WD_REPEATS_REGION domain-containing protein (swan-2), Caenorhabditis elegans [Q93759]

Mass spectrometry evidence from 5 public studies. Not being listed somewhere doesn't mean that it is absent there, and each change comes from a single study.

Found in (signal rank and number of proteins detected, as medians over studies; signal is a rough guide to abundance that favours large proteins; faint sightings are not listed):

- whole organism; #3000 of 5200 (2 studies, 2900 to 3000)
- young adult; #3400 of 4900 (1 study)
- whole animal; #4100 of 6000 (1 study)

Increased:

- day 6 vs day 0, wild type — insoluble protein aggregates from Caenorhabditis elegans — 1.8x (n=3)